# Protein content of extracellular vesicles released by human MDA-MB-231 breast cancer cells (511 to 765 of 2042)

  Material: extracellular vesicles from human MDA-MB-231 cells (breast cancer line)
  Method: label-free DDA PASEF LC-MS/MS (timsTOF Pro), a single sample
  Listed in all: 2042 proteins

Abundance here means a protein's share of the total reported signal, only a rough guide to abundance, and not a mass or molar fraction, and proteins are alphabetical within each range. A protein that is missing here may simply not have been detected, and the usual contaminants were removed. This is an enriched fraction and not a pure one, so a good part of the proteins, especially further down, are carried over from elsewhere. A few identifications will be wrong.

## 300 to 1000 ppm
ACO1; ACTR1A; ADAM10; ALDH9A1; APRT; ARPC1B; ARPC2; ARPC3; ASNS; ATIC; ATL3; ATP2A2; ATP5PD; ATP6V1E1; C4A; CAPNS1; CCN2; CD109; CD47; CDCP1; CMPK1; CNN3; COPA.
COX5B; CPNE1; CPS1; CSNK2B; CSTB; CTPS1; CYB5B; DBN1; DCTN2; DDX39A; DDX3X; DDX3Y; DDX5; DHX15; DKC1; DMD; DNM2; DPYSL2; DSTN; DUT; DYNC1LI1; DYNLL1; ECHS1.
EEA1; EFTUD2; EHD4; EIF3A; EIF3C; EIF3CL; EIF3E; EIF3L; EIF4A3; EIF5B; EIF6; ELOC; ESYT1; FUS; G6PD; GART; GNA13; GNAI3; HADHB; HEBP1; HPCA; HSP90AA2P; HSPA1L.
HYOU1; IPO4; IST1; ITGA5; ITGB4; KRT19; LAMB3; LAMP1; LAMP2; LARS1; LASP1; LSR; MAPRE2; MCAM; MTCH2; MTPN; MVP; MYH10; NCALD; NSF; NUDC; OXSR1; PABPC5.
PAFAH1B3; PAICS; PCMT1; PFKL; PGD; PHLDA2; PODXL; PRDX3; PRMT1; PSMA5; PSMC5; PSMD11; PSMD3; PSMD7; PSME2; PTBP1; PTMA; PYGL; QARS1; RAB21; RAB2A; RAB35; RAC2.
RALB; RANBP1; RAP1A; RAP2B; RASA3; RHOG; RNH1; RPL12; RPL22; RPL27A; RPS15A; RPS3A; RSU1; RTCB; SCAMP2; SEC13; SEC24C; SERPINB5; SF3B1; SFN; SHMT2; SLC29A1; SND1.
SOD1; ST14; STAT1; STX7; SUPT16H; TARS1; TECR; TMED2; TMOD3; TMX1; TNPO1; TP53; TSG101; TUBB3; TXNDC5; U2AF2; UBA1; VAMP8; VAPA; VARS1; VPS35; WNK1; XRCC5.

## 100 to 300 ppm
AARS1; ACOT7; ACSL4; ADSL; AP1M1; AP2B1; ARCN1; ARF1; ATP5PB.
ATP6V0C; BLVRB; BUB3; CACYBP; CAPN2; CAT; CLINT1; COL6A1; CSDE1.
DDX1; DNAJC5; EIF3H; ELAVL1; EPRS1; ERO1A; EVI2B; FLOT2; GCLM.
GFPT1; GLOD4; H3-7; HADHA; HNRNPF; HNRNPH3; HNRNPUL1; ILF2; ISG15.
ITGAV; ITGB6; ITM2B; KIF5B; KLKB1; LAMC1; LIMS1; LIMS2; LONP1.
LRPPRC; MAP2K1; MCM5; MYO1B; NCKAP1; NDUFB10; NUDCD1; OLA1; OTUB1.
PARVB; PRKDC; PRMT5; PRPF8; PSMA7; PSMD1; PSMD12; PSMD6; RAB27B.
RP2; RPL30; RPL35; RPLP1; RPS23; S100A13; SAR1A; SCAMP3; SEC22B.
SEPTIN9; SFXN1; SNRPB; SNRPN; SORD; SRP14; STAM; STMN1; STX4.
SUMO2; SYPL1; TARDBP; TFG; TINAGL1; TMED9; TOMM40; TXNDC12; UCHL3.
UPF1; UQCRC1; XPO1; YKT6.